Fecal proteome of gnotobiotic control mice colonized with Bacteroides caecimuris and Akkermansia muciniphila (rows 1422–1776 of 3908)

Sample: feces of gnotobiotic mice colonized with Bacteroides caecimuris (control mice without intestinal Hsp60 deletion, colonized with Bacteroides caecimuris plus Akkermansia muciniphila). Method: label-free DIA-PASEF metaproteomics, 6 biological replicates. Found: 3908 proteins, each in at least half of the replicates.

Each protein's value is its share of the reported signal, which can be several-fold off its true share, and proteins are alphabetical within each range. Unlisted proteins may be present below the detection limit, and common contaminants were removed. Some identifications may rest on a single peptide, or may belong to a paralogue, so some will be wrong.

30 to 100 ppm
gene	protein	matched species
A4V03_00130	SusC/RagA family TonB-linked outer membrane protein	Bacteroides caecimuris
A4V03_00425	Arabinosidase	Bacteroides caecimuris
A4V03_00480	Beta-glucanase	Bacteroides caecimuris
A4V03_00625	UDP-2,3-diacylglucosamine hydrolase	Bacteroides caecimuris
A4V03_00740	Isoprenyl transferase	Bacteroides caecimuris
A4V03_00750	Riboflavin biosynthesis protein RibD	Bacteroides caecimuris
A4V03_00885	TetR family transcriptional regulator	Bacteroides caecimuris
A4V03_00895	RNA pseudouridine synthase	Bacteroides caecimuris
A4V03_01000	Translocation/assembly module TamB	Bacteroides caecimuris
A4V03_01035	Uncharacterized protein	Bacteroides caecimuris
A4V03_01050	Probable ATP-binding protein YbiT	Bacteroides caecimuris
A4V03_01185	RNA-binding protein	Bacteroides caecimuris
A4V03_01225	Peptidylprolyl isomerase	Bacteroides caecimuris
A4V03_01245	OmpA-like domain-containing protein	Bacteroides caecimuris
A4V03_01320	Tryptophan--tRNA ligase	Bacteroides caecimuris
A4V03_01365	DUF4488 domain-containing protein	Bacteroides caecimuris
A4V03_01690	DHH family phosphoesterase	Bacteroides caecimuris
A4V03_01730	Secretion protein	Bacteroides caecimuris
A4V03_01915	Chromosome partitioning protein ParA	Bacteroides caecimuris
A4V03_01960	Magnesium transporter MgtE	Bacteroides caecimuris
A4V03_02225	Hydrolase	Bacteroides caecimuris
A4V03_02250	Exo-poly-alpha-D-galacturonosidase	Bacteroides caecimuris
A4V03_02255	DUF4450 domain-containing protein	Bacteroides caecimuris
A4V03_02335	Uncharacterized protein	Bacteroides caecimuris
A4V03_02350	Family 88 glycosyl hydrolase	Bacteroides caecimuris
A4V03_02385	Rpn family recombination-promoting nuclease/putative transposase	Bacteroides caecimuris
A4V03_02610	AAA family ATPase	Bacteroides caecimuris
A4V03_02635	Uncharacterized protein	Bacteroides caecimuris
A4V03_02710	Peptidase S41	Bacteroides caecimuris
A4V03_02715	CMP deaminase	Bacteroides caecimuris
A4V03_02780	Crp/Fnr family transcriptional regulator	Bacteroides caecimuris
A4V03_02810	Uncharacterized protein	Bacteroides caecimuris
A4V03_02900	ATP-binding protein	Bacteroides caecimuris
A4V03_02965	rRNA large subunit methyltransferase I	Bacteroides caecimuris
A4V03_03030	SusC/RagA family protein	Bacteroides caecimuris
A4V03_03045	Crp/Fnr family transcriptional regulator	Bacteroides caecimuris
A4V03_03095	Periplasmic heavy metal sensor	Bacteroides caecimuris
A4V03_03120	Uncharacterized protein	Bacteroides caecimuris
A4V03_03135	Alkaline phosphatase	Bacteroides caecimuris
A4V03_03140	Uncharacterized protein	Bacteroides caecimuris
A4V03_03390	Nucleosidase	Bacteroides caecimuris
A4V03_03400	6-carboxy-5,6,7,8-tetrahydropterin synthase	Bacteroides caecimuris
A4V03_03445	ArsC family transcriptional regulator	Bacteroides caecimuris
A4V03_04115	Helicase	Bacteroides caecimuris
A4V03_04280	Calcium-binding protein P	Bacteroides caecimuris
A4V03_04350	Amidophosphoribosyltransferase	Bacteroides caecimuris
A4V03_04425	Plasmid pRiA4b Orf3-like domain-containing protein	Bacteroides caecimuris
A4V03_04480	DNA 3'-5' helicase	Bacteroides caecimuris
A4V03_05240	SMI1/KNR4 family protein	Bacteroides caecimuris
A4V03_05315	Bacterial toxin RNase RnlA/LsoA DBD domain-containing protein	Bacteroides caecimuris
A4V03_05630	Alpha-glucosidase	Bacteroides caecimuris
A4V03_05685	Peptidase M48	Bacteroides caecimuris
A4V03_06300	Lipid A 3-O-deacylase	Bacteroides caecimuris
A4V03_06385	Patatin	Bacteroides caecimuris
A4V03_06395	Hydrophobe/amphiphile efflux-1 family RND transporter	Bacteroides caecimuris
A4V03_06535	DNA mismatch repair protein MutT	Bacteroides caecimuris
A4V03_06655	Sulfotransferase	Bacteroides caecimuris
A4V03_06660	Glycoside hydrolase xylanase	Bacteroides caecimuris
A4V03_06745	DUF3352 domain-containing protein	Bacteroides caecimuris
A4V03_06755	ROK family transcriptional regulator	Bacteroides caecimuris
A4V03_06810	Phosphodiester glycosidase domain-containing protein	Bacteroides caecimuris
A4V03_06825	Ser/Thr phosphatase	Bacteroides caecimuris
A4V03_06875	Beta-mannosidase B	Bacteroides caecimuris
A4V03_06985	Lipoprotein	Bacteroides caecimuris
A4V03_07115	Uncharacterized protein	Bacteroides caecimuris
A4V03_07250	Restriction endonuclease	Bacteroides caecimuris
A4V03_07295	MBL fold hydrolase	Bacteroides caecimuris
A4V03_07315	TonB-dependent receptor	Bacteroides caecimuris
A4V03_07405	TetR family transcriptional regulator	Bacteroides caecimuris
A4V03_08335	Protein BatD	Bacteroides caecimuris
A4V03_08355	BatD protein	Bacteroides caecimuris
A4V03_08360	Tetratricopeptide repeat protein	Bacteroides caecimuris
A4V03_08490	GTP cyclohydrolase 1 type 2 homolog	Bacteroides caecimuris
A4V03_08580	Serine palmitoyltransferase	Bacteroides caecimuris
A4V03_08745	LacI family DNA-binding transcriptional regulator	Bacteroides caecimuris
A4V03_08830	Molecular chaperone DnaK	Bacteroides caecimuris
A4V03_08905	DUF386 domain-containing protein	Bacteroides caecimuris
A4V03_08925	Tetratricopeptide repeat protein	Bacteroides caecimuris
A4V03_09245	RelA/SpoT family protein	Bacteroides caecimuris
A4V03_09260	HAD family hydrolase	Bacteroides caecimuris
A4V03_09755	Winged helix-turn-helix domain-containing protein	Bacteroides caecimuris
A4V03_09845	AAA family ATPase	Bacteroides caecimuris
A4V03_09855	DUF4906 domain-containing protein	Bacteroides caecimuris
A4V03_09980	2-dehydropantoate 2-reductase	Bacteroides caecimuris
A4V03_10085	Outer membrane protein assembly factor BamD	Bacteroides caecimuris
A4V03_10310	Altronate hydrolase	Bacteroides caecimuris
A4V03_10395	6-bladed beta-propeller	Bacteroides caecimuris
A4V03_10700	Exonuclease domain-containing protein	Bacteroides caecimuris
A4V03_10745	AAA family ATPase	Bacteroides caecimuris
A4V03_10790	Mechanosensitive ion channel family protein	Bacteroides caecimuris
A4V03_10980	Capsule biosynthesis protein	Bacteroides caecimuris
A4V03_11015	DNA polymerase III subunit epsilon	Bacteroides caecimuris
A4V03_11025	DUF3127 domain-containing protein	Bacteroides caecimuris
A4V03_11270	Transcriptional regulator	Bacteroides caecimuris
A4V03_11375	N-acetylneuraminate lyase	Bacteroides caecimuris
A4V03_11410	Aspartate aminotransferase	Bacteroides caecimuris
A4V03_11495	Ribonuclease E/G	Bacteroides caecimuris
A4V03_11505	CDP-alcohol phosphatidyltransferase	Bacteroides caecimuris
A4V03_11550	Peptidoglycan hydrolase	Bacteroides caecimuris
A4V03_11590	Peptidase M23	Bacteroides caecimuris
A4V03_11665	Uncharacterized protein	Bacteroides caecimuris
A4V03_12240	DUF4286 family protein	Bacteroides caecimuris
A4V03_12400	NAD(P)H nitroreductase	Bacteroides caecimuris
A4V03_12625	MFS transporter	Bacteroides caecimuris
A4V03_12645	Helicase	Bacteroides caecimuris
A4V03_12775	Hydrogenase	Bacteroides caecimuris
A4V03_13215	DUF4493 domain-containing protein	Bacteroides caecimuris
A4V03_13225	Phosphoenolpyruvate synthase	Bacteroides caecimuris
A4V03_13335	Uncharacterized protein	Bacteroides caecimuris
A4V03_13415	Hydrolase TatD	Bacteroides caecimuris
A4V03_13505	Acyl-[acyl-carrier-protein] thioesterase	Bacteroides caecimuris
A4V03_13530	UPF0597 protein A4V03_13530	Bacteroides caecimuris
A4V03_13620	alpha-L-rhamnosidase	Bacteroides caecimuris
A4V03_13665	Transporter	Bacteroides caecimuris
A4V03_13700	Ligand-gated channel protein	Bacteroides caecimuris
A4V03_13760	Beta-phosphoglucomutase	Bacteroides caecimuris
A4V03_13975	Mannonate oxidoreductase	Bacteroides caecimuris
A4V03_13990	Uncharacterized protein	Bacteroides caecimuris
A4V03_14255	TolC family protein	Bacteroides caecimuris
A4V03_14470	Nucleotidyltransferase	Bacteroides caecimuris
A4V03_14525	CAP-Gly protein	Bacteroides caecimuris
A4V03_15030	Uncharacterized protein	Bacteroides caecimuris
A4V03_15465	DUF4984 domain-containing protein	Bacteroides caecimuris
A4V03_15510	5'-nucleotidase	Bacteroides caecimuris
A4V03_15565	GntR family transcriptional regulator	Bacteroides caecimuris
A4V03_15685	Na+/Pi-cotransporter	Bacteroides caecimuris
A4V03_15695	P-type Ca(2+) transporter	Bacteroides caecimuris
A4V03_15725	LD-carboxypeptidase	Bacteroides caecimuris
A4V03_15755	HIT family protein	Bacteroides caecimuris
A4V03_16115	Uncharacterized protein	Bacteroides caecimuris
A4V03_16135	TetR family transcriptional regulator	Bacteroides caecimuris
A4V03_16510	L-asparaginase 2	Bacteroides caecimuris
A4V03_16775	Adenosine kinase	Bacteroides caecimuris
A4V03_17415	Thioredoxin domain-containing protein	Bacteroides caecimuris
A4V03_17485	Uncharacterized protein	Bacteroides caecimuris
A4V03_17500	Glycoside hydrolase family 2	Bacteroides caecimuris
A4V03_17550	Glycosyl hydrolase	Bacteroides caecimuris
A4V03_17925	Cupin	Bacteroides caecimuris
A4V03_17930	Lipase	Bacteroides caecimuris
A4V03_17960	RagB/SusD family nutrient uptake outer membrane protein	Bacteroides caecimuris
A4V03_18145	AAA family ATPase	Bacteroides caecimuris
A4V03_18185	RNA methyltransferase	Bacteroides caecimuris
A4V03_18255	Sialate O-acetylesterase	Bacteroides caecimuris
A4V03_18265	Sodium-independent anion transporter	Bacteroides caecimuris
A4V03_18280	histidine kinase	Bacteroides caecimuris
A4V03_18860	Signal peptidase I	Bacteroides caecimuris
A4V03_19090	Rpn family recombination-promoting nuclease/putative transposase	Bacteroides caecimuris
A4V03_19105	Uncharacterized protein	Bacteroides caecimuris
A4V03_19250	Glycosyl transferase family 2	Bacteroides caecimuris
A4V03_19425	Fe-S cluster assembly protein SufD	Bacteroides caecimuris
A4V03_19435	UPF0145 protein A4V03_19435	Bacteroides caecimuris
A4V03_19710	RagB/SusD family nutrient uptake outer membrane protein	Bacteroides caecimuris
A4V03_19740	SusC/RagA family protein	Bacteroides caecimuris
A4V03_19830	Glutaminase	Bacteroides caecimuris
A4V03_19845	Glycoside hydrolase family 127 protein	Bacteroides caecimuris
A4V03_19960	Glutaminase	Bacteroides caecimuris
A4V03_20030	Adenylate cyclase	Bacteroides caecimuris
A4V03_20130	DNA topoisomerase IV	Bacteroides caecimuris
Abcg2	Broad substrate specificity ATP-binding cassette transporter ABCG2	Mus musculus
Abhd10	Palmitoyl-protein thioesterase ABHD10, mitochondrial	Mus musculus
Akr1c13	Aldo-keto reductase family 1 member C13	Mus musculus
Amuc_0003	ABC transporter related	Akkermansia muciniphila
Amuc_0052	Hyalurononglucosaminidase	Akkermansia muciniphila
Amuc_0064	5-oxopent-3-ene-1,2,5-tricarboxylate decarboxylase	Akkermansia muciniphila
Amuc_0127	Transposase IS3/IS911 family protein	Akkermansia muciniphila
Amuc_0162	DUF883 domain-containing protein	Akkermansia muciniphila
Amuc_0210	6-phosphofructokinase	Akkermansia muciniphila
Amuc_0336	TonB-dependent receptor	Akkermansia muciniphila
Amuc_0419	General substrate transporter	Akkermansia muciniphila
Amuc_0451	Sulfatase	Akkermansia muciniphila
Amuc_0535	Phosphoribosylformylglycinamidine synthase	Akkermansia muciniphila
Amuc_0625	exo-alpha-sialidase	Akkermansia muciniphila
Amuc_0631	assimilatory sulfite reductase (NADPH)	Akkermansia muciniphila
Amuc_0703	Alanine--glyoxylate transaminase	Akkermansia muciniphila
Amuc_0730	ATP-grasp domain-containing protein	Akkermansia muciniphila
Amuc_0859	Anion transporter	Akkermansia muciniphila
Amuc_0872	Acetylornithine and succinylornithine aminotransferase	Akkermansia muciniphila
Amuc_0994	3-oxoacyl-[acyl-carrier-protein] reductase	Akkermansia muciniphila
Amuc_1008	Glycoside hydrolase family 31	Akkermansia muciniphila
Amuc_1033	Sulfatase	Akkermansia muciniphila
Amuc_1053	Outer membrane protein assembly factor BamA	Akkermansia muciniphila
Amuc_1106	Xaa-Pro aminopeptidase	Akkermansia muciniphila
Amuc_1120	Glycosyl hydrolase	Akkermansia muciniphila
Amuc_1123	Terpene cyclase/mutase family protein	Akkermansia muciniphila
Amuc_1190	enoyl-[acyl-carrier-protein] reductase	Akkermansia muciniphila
Amuc_1286	DNA topoisomerase (ATP-hydrolyzing)	Akkermansia muciniphila
Amuc_1309	Aldose 1-epimerase	Akkermansia muciniphila
Amuc_1467	DOMON-like domain-containing protein	Akkermansia muciniphila
Amuc_1473	Uncharacterized protein	Akkermansia muciniphila
Amuc_1507	Malonyl CoA-acyl carrier protein transacylase	Akkermansia muciniphila
Amuc_1538	OsmC family protein	Akkermansia muciniphila
Amuc_1612	NADH dehydrogenase (Quinone)	Akkermansia muciniphila
Amuc_1777	von Willebrand factor type A	Akkermansia muciniphila
Amuc_1786	Uncharacterized protein	Akkermansia muciniphila
Amuc_1841	Thioredoxin domain	Akkermansia muciniphila
Amuc_1869	starch synthase	Akkermansia muciniphila
Amuc_1947	N-acylglucosamine 2-epimerase	Akkermansia muciniphila
Amuc_1983	methylmalonyl-CoA mutase	Akkermansia muciniphila
Amuc_1984	Methylmalonyl-CoA mutase	Akkermansia muciniphila
Amuc_2057	Thioredoxin domain-containing protein	Akkermansia muciniphila
Amuc_2144	Fumarate hydratase class I	Akkermansia muciniphila
argJ	Arginine biosynthesis bifunctional protein ArgJ	Akkermansia muciniphila
Atp5f1b	ATP synthase F(1) complex catalytic subunit beta, mitochondrial	Mus musculus
Atp5if1	ATPase inhibitor, mitochondrial	Mus musculus
Atp5mg	ATP synthase F(0) complex subunit g, mitochondrial	Mus musculus
atpD	ATP synthase subunit beta	Akkermansia muciniphila
atpG	ATP synthase gamma chain	Bacteroides caecimuris
bioD	ATP-dependent dethiobiotin synthetase BioD	Bacteroides caecimuris
Cad	Multifunctional protein CAD	Mus musculus
carB	Carbamoyl phosphate synthase large chain	Akkermansia muciniphila
Casp3	Caspase-3	Mus musculus
Cd9	CD9 antigen	Mus musculus
Ces1c/Ces1/Ces1d	Carboxylesterase 1C	Mus musculus
Cit	Citron Rho-interacting kinase	Mus musculus
coaBC	Coenzyme A biosynthesis bifunctional protein CoaBC	Bacteroides caecimuris
Cpox	Oxygen-dependent coproporphyrinogen-III oxidase, mitochondrial	Mus musculus
Ctsd	Cathepsin D	Mus musculus
cysN	Sulfate adenylyltransferase subunit 1	Bacteroides caecimuris
dapB	4-hydroxy-tetrahydrodipicolinate reductase	Akkermansia muciniphila
Ddc	Aromatic-L-amino-acid decarboxylase	Mus musculus
ddl	D-alanine--D-alanine ligase	Bacteroides caecimuris
def	Peptide deformylase	Bacteroides caecimuris
Defa26	Alpha-defensin 26	Mus musculus
Dhrs11	Dehydrogenase/reductase SDR family member 11	Mus musculus
dnaJ	Chaperone protein DnaJ	Bacteroides caecimuris
Dsc2	Desmocollin-2	Mus musculus
dxr	1-deoxy-D-xylulose 5-phosphate reductoisomerase	Bacteroides caecimuris
Eef1b	Elongation factor 1-beta	Mus musculus
eno	Enolase	Akkermansia muciniphila
Epg5	Ectopic P granules protein 5 homolog	Mus musculus
Eps8l3	Epidermal growth factor receptor kinase substrate 8-like protein 3	Mus musculus
era	GTPase Era	Bacteroides caecimuris
Ermp1	Endoplasmic reticulum metallopeptidase 1	Mus musculus
fbp	Fructose-1,6-bisphosphatase class 3	Bacteroides caecimuris
Fbxo6	F-box only protein 6	Mus musculus
ffh	Signal recognition particle protein	Bacteroides caecimuris
folB	7,8-dihydroneopterin aldolase	Bacteroides caecimuris
folE	GTP cyclohydrolase 1	Bacteroides caecimuris
ftsA	Cell division protein FtsA	Bacteroides caecimuris
ftsY	Signal recognition particle receptor FtsY	Bacteroides caecimuris
gcvP	Glycine dehydrogenase (decarboxylating)	Akkermansia muciniphila
Gdpd1	Lysophospholipase D GDPD1	Mus musculus
Gipc2	PDZ domain-containing protein GIPC2	Mus musculus
Gla	Alpha-galactosidase A	Mus musculus
Glb1	Beta-galactosidase	Mus musculus
gldE	Gliding motility-associated protein GldE	Bacteroides caecimuris
glnS	Glutamine--tRNA ligase	Akkermansia muciniphila
Gpi	Glucose-6-phosphate isomerase	Mus musculus
Gpx1	Glutathione peroxidase 1	Mus musculus
Gsr	Glutathione reductase, mitochondrial	Mus musculus
Gstp1	Glutathione S-transferase P 1	Mus musculus
Gucy2c	Guanylyl cyclase C	Mus musculus
Gusb	Beta-glucuronidase	Mus musculus
Hexb	Beta-hexosaminidase subunit beta	Mus musculus
hisC	Histidinol-phosphate aminotransferase	Bacteroides caecimuris
Hspa8	Heat shock cognate 71 kDa protein	Mus musculus
Hspa9/Hspa8	Stress-70 protein, mitochondrial	Mus musculus
Igkv9-120	Immunoglobulin kappa chain variable 9-120	Mus musculus
Iglc2/Iglc3	Ig lambda-2 chain C region	Mus musculus
infC	Translation initiation factor IF-3	Bacteroides caecimuris
Itgb1	Integrin beta-1	Mus musculus
Jup	Junction plakoglobin	Mus musculus
Kif4	Chromosome-associated kinesin KIF4	Mus musculus
ligA	DNA ligase	Bacteroides caecimuris
lon	Lon protease	Bacteroides caecimuris
lpxC	Multifunctional fusion protein	Akkermansia muciniphila
Lrp1	Prolow-density lipoprotein receptor-related protein 1	Mus musculus
Lxn	Latexin	Mus musculus
Malrd1	MAM and LDL-receptor class A domain-containing protein 1	Mus musculus
Man2b1	Lysosomal alpha-mannosidase	Mus musculus
Maoa	Amine oxidase [flavin-containing] A	Mus musculus
Maob	Amine oxidase [flavin-containing] B	Mus musculus
menD	2-succinyl-5-enolpyruvyl-6-hydroxy-3-cyclohexene-1-carboxylate synthase	Bacteroides caecimuris
miaB	tRNA-2-methylthio-N(6)-dimethylallyladenosine synthase	Bacteroides caecimuris
Mpig6b	Megakaryocyte and platelet inhibitory receptor G6b	Mus musculus
Ms4a10	Membrane-spanning 4-domains subfamily A member 10	Mus musculus
Mt-Cyb	Cytochrome b	Mus musculus
Mttp	Microsomal triglyceride transfer protein large subunit	Mus musculus
Muc19	Mucin-19	Mus musculus
murA	UDP-N-acetylglucosamine 1-carboxyvinyltransferase	Bacteroides caecimuris
mutS2	Endonuclease MutS2	Bacteroides caecimuris
Myo1a	Unconventional myosin-Ia	Mus musculus
Neto2	Neuropilin and tolloid-like protein 2	Mus musculus
Nlrc3	Protein NLRC3	Mus musculus
nusG	Transcription termination/antitermination protein NusG	Akkermansia muciniphila
Obp2a	Odorant-binding protein 2a	Mus musculus
P03976	Ig kappa chain V-II region 17S29.1	Mus musculus
P4hb	Protein disulfide-isomerase	Mus musculus
panD	Aspartate 1-decarboxylase	Bacteroides caecimuris
Pdcd11	Protein RRP5 homolog	Mus musculus
pdxB	Erythronate-4-phosphate dehydrogenase	Bacteroides caecimuris
pgi	Glucose-6-phosphate isomerase	Akkermansia muciniphila
Ppib	Peptidyl-prolyl cis-trans isomerase B	Mus musculus
Prdx4/Prdx1	Peroxiredoxin-4	Mus musculus
Prep	Prolyl endopeptidase	Mus musculus
prfA	Peptide chain release factor 1	Akkermansia muciniphila
proB	Glutamate 5-kinase	Bacteroides caecimuris
proC	Pyrroline-5-carboxylate reductase	Bacteroides caecimuris
Psca	Prostate stem cell antigen	Mus musculus
Psma6	Proteasome subunit alpha type-6	Mus musculus
Psmb6	Proteasome subunit beta type-6	Mus musculus
Pts	6-pyruvoyl tetrahydrobiopterin synthase	Mus musculus
Q91V76	Ester hydrolase C11orf54 homolog	Mus musculus
Qsox1	Sulfhydryl oxidase 1	Mus musculus
queF	NADPH-dependent 7-cyano-7-deazaguanine reductase	Bacteroides caecimuris
Rab1a/Rab1b	Ras-related protein Rab-1A	Mus musculus
recA	Protein RecA	Akkermansia muciniphila
recF	DNA replication and repair protein RecF	Bacteroides caecimuris
rfbC	dTDP-4-dehydrorhamnose 3,5-epimerase	Bacteroides caecimuris
rho	Transcription termination factor Rho	Bacteroides caecimuris
rimO	Ribosomal protein uS12 methylthiotransferase RimO	Bacteroides caecimuris
rlmB	23S rRNA (Guanosine(2251)-2'-O)-methyltransferase RlmB	Bacteroides caecimuris
rnr	Ribonuclease R	Bacteroides caecimuris
rpe	Ribulose-phosphate 3-epimerase	Bacteroides caecimuris
rplE	Large ribosomal subunit protein uL5	Akkermansia muciniphila
rplV	Large ribosomal subunit protein uL22	Akkermansia muciniphila
rpmH	Large ribosomal subunit protein bL34	Bacteroides caecimuris
rpoA	DNA-directed RNA polymerase subunit alpha	Akkermansia muciniphila
Rpp40	Ribonuclease P protein subunit p40	Mus musculus
rpsH	Small ribosomal subunit protein uS8	Akkermansia muciniphila
rpsK	Small ribosomal subunit protein uS11	Akkermansia muciniphila
rpsN	Small ribosomal subunit protein uS14	Akkermansia muciniphila
rpsU	Small ribosomal subunit protein bS21	Akkermansia muciniphila
rsmG	Ribosomal RNA small subunit methyltransferase G	Bacteroides caecimuris
Ryr2	Ryanodine receptor 2	Mus musculus
Sdhb	Succinate dehydrogenase [ubiquinone] iron-sulfur subunit, mitochondrial	Mus musculus
secE	Protein translocase subunit SecE	Bacteroides caecimuris
Serpina1c/Serpina1d/Serpina1e	Alpha-1-antitrypsin 1-3	Mus musculus
Set	Protein SET	Mus musculus
Sgip1	SH3-containing GRB2-like protein 3-interacting protein 1	Mus musculus
Slc10a2	Ileal sodium/bile acid cotransporter	Mus musculus
Slc13a2	Solute carrier family 13 member 2	Mus musculus
Slc28a2	Sodium/nucleoside cotransporter 2	Mus musculus
Slc37a2	Glucose-6-phosphate exchanger SLC37A2	Mus musculus
Slc44a1	Choline transporter-like protein 1	Mus musculus
Slc52a2	Solute carrier family 52, riboflavin transporter, member 2	Mus musculus
Smpdl3a	Cyclic GMP-AMP phosphodiesterase SMPDL3A	Mus musculus
Sppl2a	Signal peptide peptidase-like 2A	Mus musculus
Sub1	Activated RNA polymerase II transcriptional coactivator p15	Mus musculus
Sult1d1	Sulfotransferase 1 family member D1	Mus musculus
Tapt1	Transmembrane anterior posterior transformation protein 1	Mus musculus
tdh	L-threonine 3-dehydrogenase	Akkermansia muciniphila
Tex11	Testis-expressed protein 11	Mus musculus
thiL	Thiamine-monophosphate kinase	Bacteroides caecimuris
Tmem30b/Tmem30a	Cell cycle control protein 50B	Mus musculus
Ttn	Titin	Mus musculus
Tuba1b	Tubulin alpha-1B chain	Mus musculus
Tufm	Elongation factor Tu, mitochondrial	Mus musculus
Ugt1a1/Ugt1a6/Ugt1a7	UDP-glucuronosyltransferase 1A1	Mus musculus
Ugt1a7	UDP-glucuronosyltransferase 1A7	Mus musculus
Uqcrc2	Cytochrome b-c1 complex subunit 2, mitochondrial	Mus musculus
Wdr1	WD repeat-containing protein 1	Mus musculus
Xdh	Xanthine dehydrogenase/oxidase	Mus musculus
Zmpste24	CAAX prenyl protease 1 homolog	Mus musculus
Zzef1	Zinc finger ZZ-type and EF-hand domain-containing protein 1	Mus musculus